**Whole-cell proteome of cultured human cells transfected with an empty plasmid vector (1 to 542 of 4881)**

Human cells in culture were transfected with a plasmid that carries no insert. They are the baseline for a study of RNAs that boost translation of specific target mRNAs in trans. One such RNA is a SINEUP, an antisense long non-coding RNA with an embedded SINEB2 element. Another is circ5533, a circular RNA from the c-myc locus that carries an internal ribosome entry site (IRES) and antisense regions.

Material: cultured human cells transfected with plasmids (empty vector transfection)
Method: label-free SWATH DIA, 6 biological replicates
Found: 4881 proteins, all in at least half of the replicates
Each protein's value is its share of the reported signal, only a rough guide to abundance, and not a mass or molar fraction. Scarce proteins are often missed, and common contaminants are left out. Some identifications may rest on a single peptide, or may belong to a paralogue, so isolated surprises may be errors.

rank	gene name	accession	abundance (%)
1	H4C1	P62805	5.4
2	H2BC14	Q99879	1.8
3	HSPD1	P10809	1.3
4	GAPDH	P04406	1.3
5	EEF2	P13639	1.1
6	HSPA8	P11142	0.88
7	NPM1	P06748	0.86
8	ENO1	P06733	0.75
9	PKM	P14618	0.73
10	CKB	P12277	0.71
11	USP5	P45974	0.71
12	ATP5F1B	P06576	0.68
13	PARP1	P09874	0.65
14	HNRNPU	Q00839	0.62
15	MDH2	P40926	0.61
16	TPI1	P60174	0.6
17	PPIA	P62937	0.58
18	HSP90AA1	P07900	0.57
19	HNRNPA2B1	P22626	0.56
20	ATP5F1A	P25705	0.52
21	NCL	P19338	0.5
22	HNRNPM	P52272	0.5
23	FASN	P49327	0.49
24	HS71A_HUMAN	P08107	0.48
25	HSP90AB1	P08238	0.47
26	HNRNPK	P61978	0.46
27	VIM	P08670	0.46
28	UBA1	P22314	0.43
29	PRKDC	P78527	0.43
30	LDHA	P00338	0.43
31	ALDOA	P04075	0.42
32	DHX9	Q08211	0.41
33	HSPA5	P11021	0.41
34	HSPA1B	P0DMV9	0.39
35	PHGDH	O43175	0.37
36	HSPA9	P38646	0.37
37	RPL4	P36578	0.36
38	EEF1G	P26641	0.35
39	CCT4	P50991	0.35
40	LDHB	P07195	0.33
41	RAN	P62826	0.33
42	CCT8	P50990	0.32
43	HNRNPC	P07910	0.32
44	RACK1	P63244	0.32
45	CCT3	P49368	0.31
46	CCT2	P78371	0.31
47	RPS3	P23396	0.31
48	PRDX1	Q06830	0.31
49	PGK1	P00558	0.3
50	KPNB1	Q14974	0.3
51	TUBB	P07437	0.29
52	VCP	P55072	0.29
53	PTBP1	P26599	0.29
54	CLTC	Q00610	0.28
55	PRDX6	P30041	0.28
56	XRCC6	P12956	0.27
57	XRCC5	P13010	0.27
58	DDX21	Q9NR30	0.27
59	RPSA	P08865	0.25
60	PDIA6	Q15084	0.25
61	HSP90B1	P14625	0.25
62	ACLY	P53396	0.25
63	RPS3A	P61247	0.24
64	TCP1	P17987	0.24
65	PHB2	Q99623	0.24
66	PFN1	P07737	0.24
67	NONO	Q15233	0.24
68	PHB1	P35232	0.23
69	ILF3	Q12906	0.23
70	TUFM	P49411	0.23
71	RPL7	P18124	0.23
72	EIF4A1	P60842	0.23
73	PDIA3	P30101	0.22
74	RPS9	P46781	0.22
75	DDX5	P17844	0.22
76	GANAB	Q14697	0.22
77	GSTP1	P09211	0.21
78	SHMT2	P34897	0.21
79	STIP1	P31948	0.21
80	HNRNPD	Q14103	0.21
81	HSPA4	P34932	0.21
82	H1-5	P16401	0.21
83	MATR3	P43243	0.21
84	CCT5	P48643	0.21
85	HSPE1	P61604	0.21
86	CCT7	Q99832	0.2
87	PRPF8	Q6P2Q9	0.2
88	SNRNP200	O75643	0.2
89	PAICS	P22234	0.2
90	RPS8	P62241	0.2
91	CANX	P27824	0.2
92	SFPQ	P23246	0.2
93	ATIC	P31939	0.19
94	RPLP2	P05387	0.19
95	MTHFD1	P11586	0.19
96	RPS5	P46782	0.19
97	RPL23	P62829	0.19
98	ILF2	Q12905	0.18
99	SND1	Q7KZF4	0.18
100	KHSRP	Q92945	0.18
101	RPL13	P26373	0.18
102	DYNC1H1	Q14204	0.18
103	P4HB	P07237	0.18
104	RPS4X	P62701	0.18
105	PPIB	P23284	0.17
106	HNRNPL	P14866	0.17
107	YARS1	P54577	0.17
108	RPN1	P04843	0.17
109	GART	P22102	0.17
110	TAGLN2	P37802	0.17
111	RPL6	Q02878	0.17
112	ANXA5	P08758	0.17
113	STX5	Q13190	0.17
114	TRAP1	Q12931	0.17
115	RPL7A	P62424	0.16
116	RPS7	P62081	0.16
117	RUVBL1	Q9Y265	0.16
118	RPS13	P62277	0.16
119	IPO5	O00410	0.16
120	RPL18	Q07020	0.16
121	PRDX2	P32119	0.16
122	SF3B3	Q15393	0.16
123	RPS16	P62249	0.16
124	YWHAZ	P63104	0.16
125	RPS18	P62269	0.15
126	NAP1L1	P55209	0.15
127	RPL5	P46777	0.15
128	YWHAE	P62258	0.15
129	EFTUD2	Q15029	0.15
130	CSE1L	P55060	0.15
131	C1QBP	Q07021	0.15
132	LRPPRC	P42704	0.15
133	LRRC59	Q96AG4	0.15
134	GPI	P06744	0.15
135	PDIA4	P13667	0.14
136	PSAT1	Q9Y617	0.14
137	RPS2	P15880	0.14
138	CS	O75390	0.14
139	CFL1	P23528	0.14
140	TRIM28	Q13263	0.14
141	CCT6A	P40227	0.14
142	RANBP1	P43487	0.14
143	ANXA6	P08133	0.14
144	RPL27A	P46776	0.14
145	RPS6	P62753	0.14
146	RPL12	P30050	0.14
147	EPRS1	P07814	0.14
148	PCNA	P12004	0.14
149	HADHA	P40939	0.14
150	DDX17	Q92841	0.14
151	GLO1	Q04760	0.14
152	RPS25	P62851	0.14
153	MYBBP1A	Q9BQG0	0.13
154	PCBP1	Q15365	0.13
155	HSD17B10	Q99714	0.13
156	RPLP1	P05386	0.13
157	SLC25A5	P05141	0.13
158	PCBP2	Q15366	0.13
159	CA2	P00918	0.13
160	LMNB1	P20700	0.13
161	CAND1	Q86VP6	0.12
162	EIF3A	Q14152	0.12
163	SOD1	P00441	0.12
164	PRPF19	Q9UMS4	0.12
165	RPS11	P62280	0.12
166	ACAT1	P24752	0.12
167	RUVBL2	Q9Y230	0.12
168	ASNS	P08243	0.12
169	PA2G4	Q9UQ80	0.12
170	PLS3	P13797	0.12
171	GCN1	Q92616	0.12
172	HNRNPA3	P51991	0.12
173	HSPH1	Q92598	0.12
174	MCM7	P33993	0.12
175	DARS1	P14868	0.11
176	SYNCRIP	O60506	0.11
177	RPL30	P62888	0.11
178	RPL24	P83731	0.11
179	HNRNPR	O43390	0.11
180	ALDH18A1	P54886	0.11
181	AHCY	P23526	0.11
182	RPL10A	P62906	0.11
183	IMPDH2	P12268	0.11
184	GOT2	P00505	0.11
185	PRDX3	P30048	0.11
186	IARS1	P41252	0.11
187	AK2	P54819	0.11
188	MCM5	P33992	0.11
189	RPL27	P61353	0.11
190	ETFA	P13804	0.11
191	HPRT1	P00492	0.11
192	SLC3A2	P08195	0.11
193	MACROH2A1	O75367	0.11
194	HNRNPH1	P31943	0.11
195	SF3B1	O75533	0.11
196	DHX15	O43143	0.11
197	VDAC2	P45880	0.11
198	FLNA	P21333	0.1
199	RCC1	P18754	0.1
200	MYH10	P35580	0.1
201	RARS1	P54136	0.1
202	KPNA2	P52292	0.1
203	MDH1	P40925	0.1
204	RPL14	P50914	0.1
205	ELAVL1	Q15717	0.1
206	PEBP1	P30086	0.1
207	IGF2BP1	Q9NZI8	0.1
208	TXN	P10599	0.1
209	MCM2	P49736	0.1
210	NOP58	Q9Y2X3	0.1
211	DDB1	Q16531	0.1
212	EEF1B2	P24534	0.1
213	SARS1	P49591	0.099
214	TARS1	P26639	0.098
215	PDHB	P11177	0.097
216	LARS1	Q9P2J5	0.097
217	MCM3	P25205	0.096
218	SSRP1	Q08945	0.096
219	PGAM1	P18669	0.095
220	CAD	P27708	0.094
221	RPS28	P62857	0.094
222	MCM4	P33991	0.093
223	SET	Q01105	0.092
224	EEF1D	P29692	0.091
225	HNRNPAB	Q99729	0.09
226	RPS19	P39019	0.09
227	EIF4A3	P38919	0.09
228	RPS12	P25398	0.09
229	AIFM1	O95831	0.09
230	ECHS1	P30084	0.089
231	IPO4	Q8TEX9	0.088
232	RPL9	P32969	0.088
233	AARS1	P49588	0.088
234	EIF3B	P55884	0.088
235	TLN1	Q9Y490	0.088
236	HYOU1	Q9Y4L1	0.088
237	APRT	P07741	0.088
238	MIF	P14174	0.087
239	MYH9	P35579	0.086
240	DDX1	Q92499	0.086
241	ATP5PO	P48047	0.086
242	PSMC6	P62333	0.085
243	RPL8	P62917	0.085
244	FLNB	O75369	0.085
245	CACYBP	Q9HB71	0.085
246	GARS1	P41250	0.085
247	COPA	P53621	0.085
248	SUPT16H	Q9Y5B9	0.084
249	DEK	P35659	0.083
250	VDAC1	P21796	0.083
251	UQCRC1	P31930	0.083
252	NOP56	O00567	0.082
253	SLC25A3	Q00325	0.082
254	H2AZ2	Q71UI9	0.082
255	HSD17B4	P51659	0.082
256	PPA1	Q15181	0.082
257	TKT	P29401	0.081
258	GTF2I	P78347	0.08
259	ATP1A1	P05023	0.08
260	NASP	P49321	0.079
261	FKBP4	Q02790	0.079
262	TPR	P12270	0.079
263	SPTBN1	Q01082	0.078
264	RPS14	P62263	0.078
265	NPEPPS	P55786	0.078
266	RSL1D1	O76021	0.078
267	NDUFS1	P28331	0.077
268	RPL3	P39023	0.077
269	VARS1	P26640	0.076
270	SRSF1	Q07955	0.076
271	TOP1	P11387	0.076
272	API5	Q9BZZ5	0.076
273	ACO2	Q99798	0.076
274	CALR	P27797	0.076
275	PSMC3	P17980	0.075
276	DLAT	P10515	0.075
277	NAT10	Q9H0A0	0.075
278	SRRM2	Q9UQ35	0.074
279	XPO1	O14980	0.074
280	SNRPD3	P62318	0.073
281	RAB7A	P51149	0.072
282	SRP14	P37108	0.072
283	RPL17	P18621	0.072
284	OAT	P04181	0.072
285	FUBP1	Q96AE4	0.071
286	SF3B2	Q13435	0.071
287	PPP2R1A	P30153	0.07
288	PRKCSH	P14314	0.07
289	RANGAP1	P46060	0.07
290	GLA	P06280	0.07
291	ETFB	P38117	0.07
292	PRDX5	P30044	0.069
293	HNRNPDL	O14979	0.069
294	PSMD1	Q99460	0.069
295	SMC1A	Q14683	0.069
296	QARS1	P47897	0.069
297	MCM6	Q14566	0.068
298	ENO2	P09104	0.068
299	IMMT	Q16891	0.066
300	BSG	P35613	0.066
301	PUF60	Q9UHX1	0.066
302	TBCA	O75347	0.066
303	DDOST	P39656	0.066
304	PDCD6IP	Q8WUM4	0.066
305	ALYREF	Q86V81	0.065
306	RPL23A	P62750	0.065
307	IQGAP1	P46940	0.065
308	CKMT1A	P12532	0.065
309	CCAR2	Q8N163	0.065
310	RPL32	P62910	0.064
311	CTPS1	P17812	0.064
312	RPS15A	P62244	0.064
313	RPL11	P62913	0.063
314	SPTAN1	Q13813	0.062
315	SERBP1	Q8NC51	0.062
316	PYGL	P06737	0.062
317	DDX39B	Q13838	0.062
318	MARS1	P56192	0.062
319	EIF3D	O15371	0.062
320	U2AF2	P26368	0.062
321	PSMD3	O43242	0.061
322	GDI2	P50395	0.061
323	PSMC4	P43686	0.061
324	MRPL12	P52815	0.061
325	ABCE1	P61221	0.061
326	CKAP4	Q07065	0.061
327	NOP2	P46087	0.061
328	SNU13	P55769	0.061
329	TOP2A	P11388	0.06
330	NUP93	Q8N1F7	0.06
331	KHDRBS1	Q07666	0.06
332	ACTN4	O43707	0.06
333	HNRNPA1	P09651	0.059
334	ADAR	P55265	0.059
335	RPS10	P46783	0.059
336	SFXN1	Q9H9B4	0.059
337	RPN2	P04844	0.059
338	UQCRC2	P22695	0.058
339	RBM39	Q14498	0.058
340	PFAS	O15067	0.058
341	HADH	Q16836	0.058
342	DIS3	Q9Y2L1	0.058
343	CALM1_HUMAN	P62158	0.058
344	PSMB1	P20618	0.058
345	RPL22	P35268	0.058
346	SRSF3	P84103	0.058
347	DARS2	Q6PI48	0.057
348	APEX1	P27695	0.057
349	VCL	P18206	0.057
350	ATP5F1C	P36542	0.057
351	TBL3	Q12788	0.056
352	RPS20	P60866	0.056
353	PSMA1	P25786	0.056
354	FARSB	Q9NSD9	0.056
355	HADHB	P55084	0.055
356	WARS1	P23381	0.055
357	STOML2	Q9UJZ1	0.055
358	RTCB	Q9Y3I0	0.055
359	TFRC	P02786	0.055
360	NME1	P15531	0.055
361	SMC3	Q9UQE7	0.054
362	RPL21	P46778	0.054
363	FEN1	P39748	0.054
364	PTGES3	Q15185	0.053
365	PCMT1	P22061	0.053
366	HNRNPH3	P31942	0.053
367	RPL36	Q9Y3U8	0.053
368	EEF1A2	Q05639	0.053
369	DHX30	Q7L2E3	0.053
370	IPO7	O95373	0.053
371	PSMD12	O00232	0.053
372	PDCD11	Q14690	0.052
373	EIF3F	O00303	0.052
374	CPNE3	O75131	0.052
375	SRSF9	Q13242	0.052
376	PSMC5	P62195	0.052
377	TUBB6	Q9BUF5	0.052
378	PRMT1	Q99873	0.052
379	PSMC2	P35998	0.052
380	EIF4G1	Q04637	0.051
381	IARS2	Q9NSE4	0.051
382	RPL18A	Q02543	0.051
383	EIF5	P55010	0.051
384	PNP	P00491	0.051
385	FUS	P35637	0.051
386	ALDH1B1	P30837	0.051
387	ALDOC	P09972	0.05
388	RPS23	P62266	0.05
389	PSMD11	O00231	0.05
390	SNRPA1	P09661	0.05
391	ANP32E	Q9BTT0	0.05
392	RPL10	P27635	0.05
393	LTA4H	P09960	0.05
394	CDC5L	Q99459	0.049
395	SSB	P05455	0.049
396	ACAT2	Q9BWD1	0.049
397	KARS1	Q15046	0.049
398	RCC2	Q9P258	0.049
399	G3BP1	Q13283	0.048
400	GMPS	P49915	0.048
401	NUP155	O75694	0.048
402	RPL35A	P18077	0.048
403	SEPTIN2	Q15019	0.048
404	PARK7	Q99497	0.048
405	CPOX	P36551	0.048
406	HUWE1	Q7Z6Z7	0.048
407	CAP1	Q01518	0.047
408	ACADM	P11310	0.047
409	EIF3E	P60228	0.047
410	ERP29	P30040	0.047
411	SF3A1	Q15459	0.047
412	ATP6V1A	P38606	0.047
413	PSMA2	P25787	0.047
414	HCFC1	P51610	0.047
415	SNRPD2	P62316	0.047
416	YWHAQ	P27348	0.047
417	PDHA1	P08559	0.046
418	HSPA4L	O95757	0.046
419	COX4I1	P13073	0.046
420	NUTF2	P61970	0.046
421	HNRNPA0	Q13151	0.046
422	GLUD1	P00367	0.046
423	SRSF7	Q16629	0.046
424	SNRPE	P62304	0.046
425	WDR36	Q8NI36	0.046
426	TXNDC5	Q8NBS9	0.046
427	CHORDC1	Q9UHD1	0.046
428	TUBB1	Q9H4B7	0.046
429	EIF2S1	P05198	0.046
430	NAA15	Q9BXJ9	0.046
431	COPB1	P53618	0.045
432	SF3A3	Q12874	0.045
433	VDAC3	Q9Y277	0.045
434	RAD23B	P54727	0.045
435	RPL15	P61313	0.045
436	RNH1	P13489	0.045
437	SLC25A13	Q9UJS0	0.045
438	DCTN2	Q13561	0.045
439	CLIC1	O00299	0.045
440	TOMM70	O94826	0.045
441	RTRAF	Q9Y224	0.045
442	FTSJ3	Q8IY81	0.044
443	DDX3X	O00571	0.044
444	RPL35	P42766	0.044
445	CYCS	P99999	0.044
446	RPS24	P62847	0.044
447	PSIP1	O75475	0.044
448	LBR	Q14739	0.044
449	ALDH9A1	P49189	0.044
450	TOP2B	Q02880	0.043
451	OLA1	Q9NTK5	0.043
452	XRN2	Q9H0D6	0.043
453	DDX46	Q7L014	0.043
454	LONP1	P36776	0.043
455	FBL	P22087	0.043
456	TTLL12	Q14166	0.043
457	PSME3	P61289	0.043
458	MT-CO2	P00403	0.042
459	SNRNP70	P08621	0.042
460	HNRNPF	P52597	0.042
461	PSMD13	Q9UNM6	0.042
462	GNL3	Q9BVP2	0.042
463	BTF3	P20290	0.042
464	LMNB2	Q03252	0.042
465	PSAP	P07602	0.042
466	TIMM44	O43615	0.042
467	CYB5R3	P00387	0.042
468	SARNP	P82979	0.042
469	HMGB1	P09429	0.041
470	TALDO1	P37837	0.041
471	PGM1	P36871	0.041
472	SMARCA5	O60264	0.041
473	CBR1	P16152	0.04
474	PGD	P52209	0.04
475	DDX6	P26196	0.04
476	HACD3	Q9P035	0.04
477	AHSA1	O95433	0.04
478	ANP32B	Q92688	0.04
479	PSMD2	Q13200	0.039
480	RPL38	P63173	0.039
481	PSMA5	P28066	0.039
482	TNPO1	Q92973	0.039
483	UBE2M	P61081	0.039
484	SLC1A5	Q15758	0.039
485	NARS1	O43776	0.039
486	L3MBTL3	Q96JM7	0.039
487	PSMD6	Q15008	0.038
488	NSUN2	Q08J23	0.038
489	EZR	P15311	0.038
490	H2BC4	P62807	0.038
491	PSMA3	P25788	0.038
492	SRI	P30626	0.038
493	HDGF	P51858	0.038
494	HK1	P19367	0.038
495	GTPBP4	Q9BZE4	0.038
496	DDX18	Q9NVP1	0.038
497	ETF1	P62495	0.038
498	NSF	P46459	0.038
499	UBA2	Q9UBT2	0.038
500	EIF3L	Q9Y262	0.038
501	RBM14	Q96PK6	0.038
502	PSMA4	P25789	0.038
503	GOT1	P17174	0.037
504	UPF1	Q92900	0.037
505	STMN1	P16949	0.037
506	MAPRE1	Q15691	0.037
507	IDH3A	P50213	0.037
508	LRRC40	Q9H9A6	0.037
509	ATP1B3	P54709	0.036
510	PPAT	Q06203	0.036
511	SERPINH1	P50454	0.036
512	GRWD1	Q9BQ67	0.036
513	FARSA	Q9Y285	0.036
514	LMNA	P02545	0.036
515	HEATR1	Q9H583	0.036
516	RPL34	P49207	0.036
517	MTHFD1L	Q6UB35	0.036
518	BANF1	O75531	0.036
519	NOLC1	Q14978	0.036
520	SRSF11	Q05519	0.036
521	TMPO	P42167	0.036
522	MAP4	P27816	0.036
523	SRP9	P49458	0.036
524	ATP5PD	O75947	0.036
525	EIF4G2	P78344	0.036
526	LETM1	O95202	0.036
527	PSMA6	P60900	0.035
528	CBX3	Q13185	0.035
529	THRAP3	Q9Y2W1	0.035
530	SRRT	Q9BXP5	0.035
531	MYL6	P60660	0.035
532	POTEF	A5A3E0	0.035
533	COPB2	P35606	0.035
534	PDCD5	O14737	0.035
535	RPL31	P62899	0.035
536	PRMT5	O14744	0.035
537	FKBP3	Q00688	0.035
538	ARCN1	P48444	0.035
539	USP7	Q93009	0.035
540	RPA1	P27694	0.035
541	SLC25A11	Q02978	0.035
542	PABPC4	Q13310	0.035

Values are each protein's share of the total measured intensity in the sample, not absolute amounts.